## Chlorocebus sabaeus ZMYND8 (Zinc finger MYND-type containing 8)

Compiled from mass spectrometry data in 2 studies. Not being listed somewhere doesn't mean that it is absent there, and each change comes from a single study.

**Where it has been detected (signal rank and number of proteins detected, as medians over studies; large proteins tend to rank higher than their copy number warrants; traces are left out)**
• Vero E6 cells  rank 2300 of 6100 (1 study)
• Vero E6 cells (Chlorocebus sabaeus with Severe acute respiratory syndrome coronavirus 2)  rank 2600 of 6100 (1 study)
• COS-7 cells  rank 4500 of 7900 (1 study)